**Triticum aestivum LOC123121695 (60S ribosomal protein L34)**

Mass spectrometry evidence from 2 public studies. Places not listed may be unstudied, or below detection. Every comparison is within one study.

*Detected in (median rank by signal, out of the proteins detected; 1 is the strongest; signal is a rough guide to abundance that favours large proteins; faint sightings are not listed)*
- root; no. 1100 of 6100 (1 study)
- leaf; no. 2200 of 4100 (1 study)

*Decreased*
- drought (20% PEG-6000, 8 days) vs control — leaves of hydroponically grown wheat seedlings (cultivar Leningradskaya 6) — 1.6× (n=3)